## Monocarboxylate transporter 7 (Slc16a6) in Mus musculus [B1AT66]

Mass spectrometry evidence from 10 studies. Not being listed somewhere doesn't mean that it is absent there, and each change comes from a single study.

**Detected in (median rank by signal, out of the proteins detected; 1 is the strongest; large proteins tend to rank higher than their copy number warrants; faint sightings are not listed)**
morula; no. 2200 of 3300 (1 study)

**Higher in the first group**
activated vs naive, in primary B cells from mouse lymph nodes: quantified only in Activated control (n=3)
SGC-0946 vs DMSO, in mouse CD8 T cells activated and expanded in culture for 8 days: 5× (n=4)
CD3/CD28 stimulation for 48 h vs not stimulated, Foxk1 knockout, in CD8+ T cells from wild-type mice: quantified only in KO 48 h (n=4)
Lrrc58 siRNA B vs scramble siRNA, in primary hepatocytes isolated from mouse liver, cultured: 1.6× (n=5)
Kdm5b knockout pool vs wild type, in immortalized adult-derived mouse microglial (IMG) cells: 1.5× (n=3)
LPS (24 h) vs untreated, in wild type cells, in immortalized adult-derived mouse microglial (IMG) cells: 1.6× (n=3)
late 2-cell embryo vs late 1-cell embryo, in mouse oocytes and preimplantation embryos: quantified only in late 2-cell (n=3)
IL-4 vs untreated, in cultured primary mouse mast cells: 3.4× (n=4)
IgE and IL-4 vs untreated, in cultured primary mouse mast cells: 3.6× (n=4)
IL-4 and IL-33 vs untreated, in cultured primary mouse mast cells: 5.3× (n=4)
IgE, IL-4 and IL-33 vs untreated, in cultured primary mouse mast cells: 4.8× (n=4)
cerulein-induced acute pancreatitis vs sham, in pancreas of mice: 1.6× (n=6)

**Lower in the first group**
Ybx1 shRNA knockdown vs non-targeting shRNA, in mouse Ba/F3 pro-B cells expressing JAK2 V617F: 2× (n=4)

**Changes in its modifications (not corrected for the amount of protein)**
S319 phosphorylation (B1AT66): MEK inhibitor vs DMSO, in mouse Ba/F3 pro-B cells expressing JAK2 V617F: 1.7× higher (n=4)
S319 phosphorylation (B1AT66): Ybx1 shRNA knockdown vs non-targeting shRNA, in mouse Ba/F3 pro-B cells expressing JAK2 V617F: 2.6× lower (n=4)
S322 phosphorylation (B1AT66): JAK2 V617F vs wild-type JAK2, both untreated, in mouse Ba/F3 pro-B cells expressing JAK2: 1.8× higher (n=4)
S322 phosphorylation (B1AT66): Ybx1 shRNA knockdown vs non-targeting shRNA, in mouse Ba/F3 pro-B cells expressing JAK2 V617F: 1.7× lower (n=4)
S325 phosphorylation (B1AT66): JAK2 V617F vs wild-type JAK2, both untreated, in mouse Ba/F3 pro-B cells expressing JAK2: 1.6× higher (n=4)
S325 phosphorylation (B1AT66): Ybx1 shRNA knockdown vs non-targeting shRNA, in mouse Ba/F3 pro-B cells expressing JAK2 V617F: 2× lower (n=4)